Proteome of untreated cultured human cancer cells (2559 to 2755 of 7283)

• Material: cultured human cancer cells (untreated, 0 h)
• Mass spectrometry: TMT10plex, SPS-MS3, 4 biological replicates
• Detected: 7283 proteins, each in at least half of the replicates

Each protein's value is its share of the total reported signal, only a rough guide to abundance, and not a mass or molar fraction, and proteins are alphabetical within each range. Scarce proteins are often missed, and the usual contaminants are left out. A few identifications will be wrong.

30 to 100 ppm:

| Symbol | Description |
| --- | --- |
| AAK1 | AP2-associated protein kinase 1 |
| ADD1 | Alpha-adducin |
| ADSS2 | Adenylosuccinate synthetase isozyme 2 |
| AGK | Acylglycerol kinase, mitochondrial |
| ALDH16A1 | Aldehyde dehydrogenase family 16 member A1 |
| ANAPC1 | Anaphase-promoting complex subunit 1 |
| APOOL | MICOS complex subunit MIC27 |
| ARHGAP17 | Rho GTPase-activating protein 17 |
| ASS1 | Argininosuccinate synthase |
| ATE1 | Arginyl-tRNA--protein transferase 1 |
| BDP1 | Transcription factor TFIIIB component B'' homolog |
| BOLA2-SMG1P6 | BOLA2-SMG1P6 readthrough |
| BPGM | Bisphosphoglycerate mutase |
| BRCC3 | Lys-63-specific deubiquitinase BRCC36 |
| BRD1 | Bromodomain-containing protein 1 |
| BRD8 | Bromodomain-containing protein 8 |
| BST2 | Bone marrow stromal antigen 2 |
| CACNA2D1 | Voltage-dependent calcium channel subunit alpha-2/delta-1 |
| CARM1 | Histone-arginine methyltransferase CARM1 |
| CBX4 | E3 SUMO-protein ligase CBX4 |
| CCDC22 | Coiled-coil domain-containing protein 22 |
| CCDC8 | Coiled-coil domain-containing protein 8 |
| CCDC91 | Coiled-coil domain-containing protein 91 |
| CD2AP | CD2-associated protein |
| CDCA2 | Cell division cycle-associated protein 2 |
| CDKN2AIP | CDKN2A-interacting protein |
| CDV3 | Protein CDV3 homolog |
| CFAP298 | Cilia- and flagella-associated protein 298 |
| CGN | Cingulin |
| CIT | Citron Rho-interacting kinase |
| CLPB | Mitochondrial disaggregase |
| CMAS | N-acylneuraminate cytidylyltransferase |
| CNOT4 | CCR4-NOT transcription complex subunit 4 |
| COPZ1 | Coatomer subunit zeta-1 |
| CPNE8 | Copine-8 |
| CPSF4 | Cleavage and polyadenylation specificity factor subunit 4 |
| CTBP1 | C-terminal-binding protein 1 |
| CWF19L1 | CWF19-like protein 1 |
| DAZAP1 | DAZ-associated protein 1 |
| DCUN1D5 | DCN1-like protein 5 |
| DDX47 | Probable ATP-dependent RNA helicase DDX47 |
| DENND2B | DENN domain-containing protein 2B |
| DKK1 | Dickkopf-related protein 1 |
| DNAJC17 | DnaJ homolog subfamily C member 17 |
| DNPH1 | 5-hydroxymethyl-dUMP N-hydrolase |
| DRG2 | Developmentally-regulated GTP-binding protein 2 |
| DTD1 | D-aminoacyl-tRNA deacylase 1 |
| DYNLL1 | Dynein light chain 1, cytoplasmic |
| E2F4 | Transcription factor E2F4 |
| EHD4 | EH domain-containing protein 4 |
| ELL | RNA polymerase II elongation factor ELL |
| ELMO2 | Engulfment and cell motility protein 2 |
| EPHA2 | Ephrin type-A receptor 2 |
| EWSR1 | RNA-binding protein EWS |
| EXOC4 | Exocyst complex component 4 |
| EXOSC2 | Exosome complex component RRP4 |
| FAF1 | FAS-associated factor 1 |
| FAM50A | Protein FAM50A |
| FAM83D | Protein FAM83D |
| FAM91A1 | Protein FAM91A1 |
| FUS | RNA-binding protein FUS |
| GAA | Lysosomal alpha-glucosidase |
| GCFC2 | Intron Large complex component GCFC2 |
| GINS4 | DNA replication complex GINS protein SLD5 |
| GIPC1 | PDZ domain-containing protein GIPC1 |
| GOSR2 | Golgi SNAP receptor complex member 2 |
| GSTCD | Glutathione S-transferase C-terminal domain-containing protein |
| HAUS2 | HAUS augmin-like complex subunit 2 |
| HDHD3 | Haloacid dehalogenase-like hydrolase domain-containing protein 3 |
| HMGN3 | High mobility group nucleosome-binding domain-containing protein 3 |
| HOMER1 | Homer protein homolog 1 |
| HPF1 | Histone PARylation factor 1 |
| HSD17B11 | Estradiol 17-beta-dehydrogenase 11 |
| HTATSF1 | 17S U2 SnRNP complex component HTATSF1 |
| IMP3 | U3 small nucleolar ribonucleoprotein protein IMP3 |
| INCENP | Inner centromere protein |
| IRGQ | Immunity-related GTPase family Q protein |
| KIDINS220 | Kinase D-interacting substrate of 220 kDa |
| KPNA3 | Importin subunit alpha-4 |
| LAMTOR3 | Ragulator complex protein LAMTOR3 |
| LDB1 | LIM domain-binding protein 1 |
| LIMD1 | LIM domain-containing protein 1 |
| LMO4 | LIM domain transcription factor LMO4 |
| MAB21L1 | Putative nucleotidyltransferase MAB21L1 |
| MAP2K3 | Dual specificity mitogen-activated protein kinase kinase 3 |
| MAPRE2 | Microtubule-associated protein RP/EB family member 2 |
| METTL13 | eEF1A lysine and N-terminal methyltransferase |
| METTL2A | tRNA N(3)-cytidine methyltransferase METTL2A |
| MGMT | Methylated-DNA--protein-cysteine methyltransferase |
| Mgu | Uroporphyrinogen-III synthase |
| MICALL1 | MICAL-like protein 1 |
| MMTAG2 | Multiple myeloma tumor-associated protein 2 |
| MPG | DNA-3-methyladenine glycosylase |
| MRPL13 | Large ribosomal subunit protein uL13m |
| MRPL20 | Large ribosomal subunit protein bL20m |
| MRTFB | Myocardin-related transcription factor B |
| MTR | Methionine synthase |
| MVK | Mevalonate kinase |
| MYG1 | MYG1 exonuclease |
| MYH11 | Myosin-11 |
| MYO18A | Unconventional myosin-XVIIIa |
| NAXE | NAD(P)H-hydrate epimerase |
| NCBP3 | Nuclear cap-binding protein subunit 3 |
| NCOR2 | Nuclear receptor corepressor 2 |
| NDUFB4 | NADH dehydrogenase [ubiquinone] 1 beta subcomplex subunit 4 |
| NHLRC2 | NHL repeat-containing protein 2 |
| NIPBL | Nipped-B-like protein |
| NIT2 | Omega-amidase NIT2 |
| NMD3 | 60S ribosomal export protein NMD3 |
| NOC2L | Nucleolar complex protein 2 homolog |
| NT5C3A | Cytosolic 5'-nucleotidase 3A |
| NUCKS1 | Nuclear ubiquitous casein and cyclin-dependent kinase substrate 1 |
| NUDT16 | U8 snoRNA-decapping enzyme |
| NUP62 | Nuclear pore glycoprotein p62 |
| OSBPL3 | Oxysterol-binding protein-related protein 3 |
| PANK1 | Pantothenate kinase 1 |
| PATZ1 | POZ-, AT hook-, and zinc finger-containing protein 1 |
| PCLAF | PCNA-associated factor |
| PELO | Protein pelota homolog |
| PHF10 | PHD finger protein 10 |
| PIK3R4 | Phosphoinositide 3-kinase regulatory subunit 4 |
| PLS1 | Plastin-1 |
| PNO1 | RNA-binding protein PNO1 |
| POGLUT3 | Protein O-glucosyltransferase 3 |
| PPFIBP1 | Liprin-beta-1 |
| PPT1 | Palmitoyl-protein thioesterase 1 |
| PRDX4 | Peroxiredoxin-4 |
| PREPL | Prolyl endopeptidase-like |
| PRR14L | Protein PRR14L |
| PTPN14 | Tyrosine-protein phosphatase non-receptor type 14 |
| QKI | KH domain-containing RNA-binding protein QKI |
| RAB13 | Ras-related protein Rab-13 |
| RAB2A | Ras-related protein Rab-2A |
| RABEPK | Rab9 effector protein with kelch motifs |
| RACGAP1 | Rac GTPase-activating protein 1 |
| RBM15B | Putative RNA-binding protein 15B |
| RBPMS | RNA-binding protein with multiple splicing |
| RCL1 | RNA 3'-terminal phosphate cyclase-like protein |
| RCOR1 | REST corepressor 1 |
| RDH14 | Retinol dehydrogenase 14 |
| RELCH | RAB11-binding protein RELCH |
| RFC2 | Replication factor C subunit 2 |
| RIOX2 | Ribosomal oxygenase 2 |
| RNASEH2B | Ribonuclease H2 subunit B |
| RNF213 | E3 ubiquitin-protein ligase RNF213 |
| RREB1 | Ras-responsive element-binding protein 1 |
| RRP9 | U3 small nucleolar RNA-interacting protein 2 |
| RSRC2 | Arginine/serine-rich coiled-coil protein 2 |
| SAMM50 | Sorting and assembly machinery component 50 homolog |
| SBF1 | Myotubularin-related protein 5 |
| SDCBP | Syntenin-1 |
| SEC24B | Protein transport protein Sec24B |
| SFSWAP | Splicing factor, suppressor of white-apricot homolog |
| SIRT1 | NAD-dependent protein deacetylase sirtuin-1 |
| SKIC8 | Superkiller complex protein 8 |
| SLBP | Histone RNA hairpin-binding protein |
| SLC35A4 | SLC35A4 upstream open reading frame protein |
| SMARCAL1 | SWI/SNF-related matrix-associated actin-dependent regulator of chromatin subfamily A-like protein 1 |
| SMC6 | Structural maintenance of chromosomes protein 6 |
| SNCA | Alpha-synuclein |
| SNRPB2 | U2 small nuclear ribonucleoprotein B'' |
| SPAG5 | Sperm-associated antigen 5 |
| SRPK2 | SRSF protein kinase 2 |
| STX4 | Syntaxin-4 |
| SURF6 | Surfeit locus protein 6 |
| TAF7 | Transcription initiation factor TFIID subunit 7 |
| TBC1D8B | TBC1 domain family member 8B |
| TEAD1 | Transcriptional enhancer factor TEF-1 |
| TIMM13 | Mitochondrial import inner membrane translocase subunit Tim13 |
| TKFC | Triokinase/FMN cyclase |
| TLK2 | Serine/threonine-protein kinase tousled-like 2 |
| TMX1 | Thioredoxin-related transmembrane protein 1 |
| TMX2 | Thioredoxin-related transmembrane protein 2 |
| TMX3 | Protein disulfide-isomerase TMX3 |
| TOPBP1 | DNA topoisomerase 2-binding protein 1 |
| TRAPPC12 | Trafficking protein particle complex subunit 12 |
| TRIO | Triple functional domain protein |
| TST | Thiosulfate sulfurtransferase |
| TTC17 | Tetratricopeptide repeat protein 17 |
| TUBA1A/TUBA3D/TUBA3C | Tubulin alpha-1A chain |
| UAP1L1 | UDP-N-acetylhexosamine pyrophosphorylase-like protein 1 |
| UBE2Z | Ubiquitin-conjugating enzyme E2 Z |
| UBL5 | Ubiquitin-like protein 5 |
| UBXN6 | UBX domain-containing protein 6 |
| UFD1 | Ubiquitin recognition factor in ER-associated degradation protein 1 |
| UIMC1 | BRCA1-A complex subunit RAP80 |
| UQCRB | Cytochrome b-c1 complex subunit 7 |
| UQCRQ | Cytochrome b-c1 complex subunit 8 |
| USP28 | Ubiquitin carboxyl-terminal hydrolase 28 |
| VAPB | Vesicle-associated membrane protein-associated protein B/C |
| VPS28 | Vacuolar protein sorting-associated protein 28 homolog |
| WDR75 | WD repeat-containing protein 75 |
| YES1 | Tyrosine-protein kinase Yes |
| ZFP64 | Zinc finger protein 64 |
| ZNF579 | Zinc finger protein 579 |
| ZNF668 | Zinc finger protein 668 |
| ZWINT | Outer kinetochore KNL1 complex subunit ZWINT |